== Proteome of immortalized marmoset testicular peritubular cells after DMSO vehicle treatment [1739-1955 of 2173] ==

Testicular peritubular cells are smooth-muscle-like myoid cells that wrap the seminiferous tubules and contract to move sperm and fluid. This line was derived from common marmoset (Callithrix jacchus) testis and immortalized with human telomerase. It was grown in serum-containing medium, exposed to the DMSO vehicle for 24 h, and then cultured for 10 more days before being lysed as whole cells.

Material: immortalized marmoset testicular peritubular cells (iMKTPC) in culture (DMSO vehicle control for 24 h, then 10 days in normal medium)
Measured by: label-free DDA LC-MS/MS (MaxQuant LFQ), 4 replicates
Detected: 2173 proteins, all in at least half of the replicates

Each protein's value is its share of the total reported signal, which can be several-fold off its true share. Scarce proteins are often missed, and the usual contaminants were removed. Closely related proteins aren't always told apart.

FILIP1L (Filamin A interacting protein 1 like): 25 ppm; MYO1D (Unconventional myosin-Id): 25 ppm; NDUFA8 (NADH dehydrogenase [ubiquinone] 1 alpha subcomplex subunit 8): 25 ppm, detected in 3 of 4; ARFGEF2 (ADP ribosylation factor guanine nucleotide exchange factor 2): 25 ppm, detected in 3 of 4; POFUT1 (GDP-fucose protein O-fucosyltransferase 1): 25 ppm, detected in 3 of 4; QKI (Protein quaking isoform HQK-6): 25 ppm, detected in 3 of 4; FCSK (Fucose kinase): 25 ppm, detected in 3 of 4; MAVS (Mitochondrial antiviral signaling protein): 25 ppm; MARK2 (Non-specific serine/threonine protein kinase): 25 ppm, detected in 3 of 4; KPNA6 (Importin subunit alpha): 25 ppm; MCCC1 (Methylcrotonoyl-CoA carboxylase 1): 25 ppm, detected in 3 of 4.
DKC1 (Dyskerin pseudouridine synthase 1): 25 ppm; TOP2B (DNA topoisomerase 2): 25 ppm; NUP205 (Uncharacterized protein): 25 ppm; RAB11FIP5 (Uncharacterized protein): 25 ppm; RNPS1 (RNA-binding protein with serine-rich domain 1): 25 ppm, detected in 3 of 4; CARMIL1 (Capping protein regulator and myosin 1 linker 1): 25 ppm; NDRG1 (N-myc downstream-regulated gene 1 protein): 24 ppm, detected in 2 of 4; NT5C3A (5-nucleotidase): 24 ppm, detected in 3 of 4; CPSF6 (Cleavage and polyadenylation specificity factor subunit 6): 24 ppm; F7GPB8 (N-acetylglucosamine-6-phosphate deacetylase): 24 ppm; XPOT (Exportin-T): 24 ppm.
SERINC3 (Serine incorporator 3): 24 ppm; NFIX (Nuclear factor 1): 24 ppm, detected in 3 of 4; COPS7A (COP9 signalosome complex subunit 7a): 24 ppm; PSME3 (Proteasome activator subunit 3): 24 ppm, detected in 3 of 4; MCM4 (DNA helicase): 24 ppm, detected in 3 of 4; PTPA (Serine/threonine-protein phosphatase 2A activator): 24 ppm; CUL4A (Cullin 4A): 24 ppm; NUP214 (Uncharacterized protein): 24 ppm; TPBG (Trophoblast glycoprotein): 24 ppm, detected in 3 of 4; NT5DC3 (5-nucleotidase domain containing 3): 24 ppm, detected in 3 of 4; LNPK (Endoplasmic reticulum junction formation protein lunapark): 24 ppm, detected in 3 of 4.
SELENOF (Selenoprotein F): 24 ppm, detected in 3 of 4; VPS11 (Vacuolar protein sorting-associated protein 11 homolog): 24 ppm, detected in 3 of 4; ARMCX2 (Armadillo repeat-containing X-linked protein 2): 24 ppm, detected in 3 of 4; SLC1A5 (Amino acid transporter): 24 ppm; PBDC1 (Polysacc_synt_4 domain-containing protein): 24 ppm; STUB1 (E3 ubiquitin-protein ligase CHIP): 24 ppm, detected in 3 of 4; PRCP (Uncharacterized protein): 23 ppm; SMU1 (SMU1 DNA replication regulator and spliceosomal factor): 23 ppm; METAP1 (Methionine aminopeptidase): 23 ppm; GMPPA (GDP-mannose pyrophosphorylase A, isoform 2 (Predicted)): 23 ppm; HMOX2 (Heme oxygenase): 23 ppm, detected in 3 of 4.
RHOT1 (Mitochondrial Rho GTPase): 23 ppm; PABPN1 (Polyadenylate-binding protein 2): 23 ppm, detected in 3 of 4; NUP88 (Nuclear pore complex protein Nup88): 23 ppm, detected in 3 of 4; PIP4K2A (Phosphatidylinositol 5-phosphate 4-kinase type-2 alpha): 23 ppm; NUDT5 (ADP-sugar pyrophosphatase): 23 ppm; RABGGTA (Geranylgeranyl transferase type-2 subunit alpha): 23 ppm, detected in 3 of 4; CISD2 (CDGSH iron sulfur domain 2): 23 ppm; UNC45A (Unc-45 myosin chaperone A): 23 ppm, detected in 3 of 4; YIPF3 (Protein YIPF3): 23 ppm, detected in 3 of 4; LAMTOR4 (Late endosomal/lysosomal adaptor and MAPK and MTOR activator 4): 23 ppm, detected in 2 of 4; BCAP29 (B-cell receptor-associated protein): 23 ppm, detected in 3 of 4.
PCCA (Uncharacterized protein): 23 ppm; TIPRL (TIP41-like protein): 23 ppm; EIF3M (Eukaryotic translation initiation factor 3 subunit M): 23 ppm; MAPK14 (Mitogen-activated protein kinase 14): 23 ppm; RBBP4 (Histone-binding protein RBBP4 isoform a): 23 ppm; AKT1 (RAC-PK-alpha): 23 ppm, detected in 3 of 4; SAMHD1 (Deoxynucleoside triphosphate triphosphohydrolase SAMHD1): 23 ppm, detected in 3 of 4; ABCC1 (ATP binding cassette subfamily C member 1): 23 ppm; GOLGA2 (GOLGA2L5 domain-containing protein): 23 ppm, detected in 3 of 4; LRP10 (LDL receptor related protein 10): 23 ppm, detected in 3 of 4; SKP1 (S-phase kinase-associated protein 1): 22 ppm, detected in 2 of 4.
RRAS2 (RAS related 2): 22 ppm, detected in 3 of 4; F7AHL7 (Phosphopantothenate--cysteine ligase): 22 ppm; ACP2 (Acid phosphatase 2, lysosomal): 22 ppm, detected in 3 of 4; WASHC5 (WASH complex subunit 5): 22 ppm, detected in 3 of 4; ACTR10 (Actin-related protein 10): 22 ppm; PRKAR2B (Uncharacterized protein): 22 ppm, detected in 3 of 4; TTC9C (Tetratricopeptide repeat domain 9C): 22 ppm; BAG6 (BCL2-associated athanogene 6): 22 ppm, detected in 3 of 4; DNAJC13 (DnaJ heat shock protein family (Hsp40) member C13): 22 ppm; NAXE (NAD(P)H-hydrate epimerase): 22 ppm; CASP3 (Caspase 3): 22 ppm.
PRMT5 (Protein arginine N-methyltransferase 5): 22 ppm; B3GLCT (Beta 3-glucosyltransferase): 22 ppm, detected in 3 of 4; COL5A2 (Collagen alpha-2(V) chain preproprotein): 22 ppm, detected in 2 of 4; TSC22D1 (TSC22 domain family member 1): 22 ppm, detected in 3 of 4; LSM4 (U6 snRNA-associated Sm-like protein LSm4): 22 ppm, detected in 3 of 4; PPP3R1 (Calcineurin subunit B type 1): 21 ppm, detected in 2 of 4; ITPR1 (Uncharacterized protein): 21 ppm, detected in 3 of 4; SORBS3 (Vinexin isoform 1): 21 ppm, detected in 3 of 4; SPPL2A (PA domain-containing protein): 21 ppm, detected in 3 of 4; NDUFB9 (Complex I-B22): 21 ppm, detected in 3 of 4; PPM1A (Protein-serine/threonine phosphatase): 21 ppm, detected in 3 of 4.
NUP133 (Nucleoporin 133): 21 ppm; ATP6V0A1 (V-type proton ATPase subunit a): 21 ppm, detected in 3 of 4; A0A2R8M9M4 (Dihydrolipoamide acetyltransferase component of pyruvate dehydrogenase complex): 21 ppm; ABRAXAS2 (Abraxas 2, BRISC complex subunit): 21 ppm, detected in 3 of 4; CDK5 (Cyclin dependent kinase 5): 21 ppm, detected in 2 of 4; GGH (Folate gamma-glutamyl hydrolase): 21 ppm, detected in 3 of 4; MRPL44 (Mitochondrial ribosomal protein L44): 21 ppm, detected in 3 of 4; LUZP1 (Leucine zipper protein 1): 21 ppm, detected in 2 of 4; PRKG1 (cGMP-dependent protein kinase): 21 ppm, detected in 3 of 4; ACTL6A (Uncharacterized protein): 21 ppm, detected in 3 of 4; DOCK7 (Dedicator of cytokinesis 7): 21 ppm, detected in 3 of 4.
ACTR1B (Uncharacterized protein): 20 ppm, detected in 3 of 4; KIF2A (Kinesin-like protein): 20 ppm, detected in 3 of 4; NEU1 (Exo-alpha-sialidase): 20 ppm, detected in 3 of 4; CELF1 (CUGBP Elav-like family member 1 isoform 4): 20 ppm; ADAM10 (Disintegrin and metalloproteinase domain-containing protein 10): 20 ppm, detected in 3 of 4; SNTB2 (Uncharacterized protein): 20 ppm, detected in 3 of 4; NUMB (Protein numb homolog): 20 ppm, detected in 3 of 4; OCIAD2 (OCIA domain-containing protein 2 isoform 1): 20 ppm, detected in 3 of 4; EIF2B2 (Eukaryotic translation initiation factor 2B subunit beta): 20 ppm; ACOT13 (Acyl-coenzyme A thioesterase 13 isoform 1): 20 ppm, detected in 3 of 4; GALE (UDP-glucose 4-epimerase): 20 ppm, detected in 3 of 4.
TAX1BP1 (Tax1 binding protein 1): 20 ppm, detected in 2 of 4; ITGB3 (Integrin beta): 20 ppm, detected in 3 of 4; C5orf51 (UPF0600 protein C5orf51): 20 ppm, detected in 3 of 4; FDXR (NADPH:adrenodoxin oxidoreductase, mitochondrial): 20 ppm; PRPF40A (Uncharacterized protein): 20 ppm, detected in 3 of 4; PTPN14 (Tyrosine-protein phosphatase non-receptor type): 20 ppm, detected in 3 of 4; CCAR1 (SAP domain-containing protein): 20 ppm; SCYL1 (SCY1 like pseudokinase 1): 20 ppm, detected in 3 of 4; STX7 (t-SNARE coiled-coil homology domain-containing protein): 20 ppm, detected in 3 of 4; DNAJC7 (Uncharacterized protein): 20 ppm, detected in 3 of 4; STX4 (t-SNARE coiled-coil homology domain-containing protein): 19 ppm, detected in 2 of 4.
UAP1L1 (UDP-N-acetylglucosamine pyrophosphorylase 1 like 1): 19 ppm, detected in 3 of 4; SEC62 (Translocation protein SEC62): 19 ppm, detected in 2 of 4; SHC1 (SHC-transforming protein 1): 19 ppm; ALYREF (Aly/REF export factor): 19 ppm; CYBRD1 (Cytochrome b reductase 1): 19 ppm, detected in 2 of 4; CPM (Uncharacterized protein): 19 ppm, detected in 3 of 4; PRRC1 (Proline rich coiled-coil 1): 19 ppm; FN3KRP (Protein-ribulosamine 3-kinase): 19 ppm, detected in 2 of 4; SNX5 (Sorting nexin): 19 ppm, detected in 3 of 4; PDCL3 (Phosducin-like protein 3): 19 ppm, detected in 3 of 4; APOE (Apolipoprotein E): 19 ppm, detected in 3 of 4.
TUBG1 (Tubulin gamma chain): 19 ppm, detected in 3 of 4; FUCA1 (Alpha-L-fucosidase): 19 ppm; ALDH3A2 (Aldedh domain-containing protein): 19 ppm, detected in 3 of 4; CHTOP (Chromatin target of PRMT1): 19 ppm, detected in 2 of 4; CD2AP (CD2 associated protein): 19 ppm; AK1 (Adenylate kinase isoenzyme 1): 19 ppm; MRPS22 (Uncharacterized protein): 19 ppm; SELENOS (Selenoprotein S): 18 ppm; SCPEP1 (Carboxypeptidase): 18 ppm, detected in 3 of 4; RBPMS (RNA-binding protein with multiple splicing isoform A): 18 ppm, detected in 3 of 4; RRM1 (Ribonucleoside-diphosphate reductase): 18 ppm, detected in 3 of 4.
MMS19 (MMS19 nucleotide excision repair protein): 18 ppm, detected in 3 of 4; PPP1CC (Serine/threonine-protein phosphatase): 18 ppm; FTL (Ferritin): 18 ppm; NHLRC2 (NHL repeat containing 2): 18 ppm, detected in 3 of 4; NDUFS3 (Complex I-30kD): 18 ppm, detected in 3 of 4; FAM195B (Protein FAM195B): 18 ppm, detected in 3 of 4; TEX264 (Testis expressed 264, ER-phagy receptor): 18 ppm, detected in 3 of 4; EXOC3 (Exocyst complex component 3): 18 ppm, detected in 3 of 4; RBM39 (RNA binding motif protein 39): 18 ppm, detected in 3 of 4; TOMM40 (Translocase of outer mitochondrial membrane 40): 17 ppm, detected in 2 of 4; ENOPH1 (Enolase-phosphatase E1): 17 ppm.
YIF1B (Protein YIF1B isoform 5): 17 ppm, detected in 3 of 4; CCBL2 (Cysteine-S-conjugate beta-lyase 2): 17 ppm, detected in 3 of 4; TPD52L1 (Uncharacterized protein): 17 ppm, detected in 2 of 4; CDC5L (Cell division cycle 5 like): 17 ppm, detected in 3 of 4; JAK1 (Tyrosine-protein kinase): 17 ppm, detected in 3 of 4; GAPVD1 (GTPase-activating protein and VPS9 domain-containing protein 1): 17 ppm; GNL1 (G protein nucleolar 1 (putative)): 17 ppm; PPP2R5E (Serine/threonine-protein phosphatase 2A 56 kDa regulatory subunit): 17 ppm, detected in 3 of 4; PPP4R1 (Protein phosphatase 4 regulatory subunit 1): 17 ppm, detected in 3 of 4; TRNT1 (CCA tRNA nucleotidyltransferase 1, mitochondrial): 17 ppm; PRRC2A (BAT2_N domain-containing protein): 17 ppm, detected in 3 of 4.
PPP1R2 (Protein phosphatase inhibitor 2): 17 ppm, detected in 3 of 4; PPP6C (Serine/threonine-protein phosphatase): 17 ppm; EXOC8 (Exocyst complex component 8): 16 ppm, detected in 3 of 4; HLX (MOSC domain-containing protein): 16 ppm, detected in 3 of 4; GLRX (Glutaredoxin): 16 ppm, detected in 3 of 4; HMGN1 (Uncharacterized protein): 16 ppm, detected in 3 of 4; UBLCP1 (Nuclear proteasome inhibitor UBLCP1): 16 ppm, detected in 3 of 4; DCTN6 (Dynactin subunit 6): 16 ppm; RILPL1 (Rab interacting lysosomal protein like 1): 16 ppm, detected in 3 of 4; ACY1 (N-acyl-L-amino-acid amidohydrolase): 16 ppm, detected in 3 of 4; HCFC1 (Host cell factor C1): 16 ppm, detected in 2 of 4.
A0A2R8M7E8 (Ras-related protein Rab-4): 16 ppm, detected in 2 of 4; TNFRSF10B (TNF receptor superfamily member 10b): 16 ppm, detected in 2 of 4; F7IJU6 (WH2 domain-containing protein): 16 ppm, detected in 3 of 4; ABCD3 (Uncharacterized protein): 16 ppm, detected in 3 of 4; TRIM3 (Tripartite motif containing 3): 16 ppm, detected in 3 of 4; MAT2B (Methionine adenosyltransferase 2 subunit beta): 16 ppm, detected in 3 of 4; HDAC6 (UBP-type domain-containing protein): 16 ppm, detected in 3 of 4; SMC1A (Structural maintenance of chromosomes protein): 16 ppm, detected in 2 of 4; RAB12 (RAB12, member RAS oncogene family): 16 ppm, detected in 3 of 4; MGST3 (Microsomal glutathione S-transferase 3): 15 ppm, detected in 2 of 4; TCP11L1 (T-complex protein 11-like protein 1): 15 ppm.
SRSF11 (RRM domain-containing protein): 15 ppm; LMCD1 (LIM and cysteine rich domains 1): 15 ppm, detected in 2 of 4; CDH2 (Cadherin-2): 15 ppm, detected in 3 of 4; RBM25 (RNA-binding protein 25): 15 ppm, detected in 2 of 4; ABHD16A (Alpha/beta hydrolase domain-containing protein 16A): 15 ppm; NT5C2 (5-nucleotidase, cytosolic II): 15 ppm, detected in 2 of 4; DDHD2 (DDHD domain containing 2): 15 ppm; DRG1 (Developmentally regulated GTP binding protein 1 (Predicted)): 15 ppm, detected in 2 of 4; NUFIP2 (Nuclear fragile X mental retardation-interacting protein 2): 15 ppm, detected in 3 of 4; CD81 (Tetraspanin): 15 ppm, detected in 3 of 4; AIDA (Axin interactor, dorsalization associated): 15 ppm, detected in 3 of 4.
CUL2 (Cullin 2): 15 ppm; A0A2R8MW26 (Golgi SNAP receptor complex member 2): 15 ppm, detected in 2 of 4; UBE4A (Ubiquitination factor E4A): 15 ppm; ZADH2 (Zinc binding alcohol dehydrogenase domain containing 2): 14 ppm; KDSR (3-ketodihydrosphingosine reductase): 14 ppm, detected in 2 of 4; PHLDB2 (Pleckstrin homology like domain family B member 2): 14 ppm, detected in 3 of 4; DENND10 (DENN domain containing 10): 14 ppm, detected in 3 of 4; PELO (Protein pelota homolog): 14 ppm, detected in 2 of 4; PTGR1 (15-oxoprostaglandin 13-reductase): 14 ppm, detected in 2 of 4; EIF1B (Eukaryotic Translation initiation factor 1B): 14 ppm, detected in 2 of 4; RIPOR1 (RHO family interacting cell polarization regulator 1): 14 ppm, detected in 3 of 4.
TMX2 (Thioredoxin domain-containing protein 14): 14 ppm; FAM50A (Uncharacterized protein): 14 ppm; DHRS7 (Uncharacterized protein): 14 ppm; LSM12 (LSM12 homolog): 14 ppm; FKBP2 (Peptidylprolyl isomerase): 14 ppm, detected in 3 of 4; ASCC1 (KH domain-containing protein): 14 ppm, detected in 3 of 4; PTGR2 (15-oxoprostaglandin 13-reductase): 14 ppm, detected in 2 of 4; MCFD2 (Multiple coagulation factor deficiency 2, ER cargo receptor complex subunit): 14 ppm, detected in 3 of 4.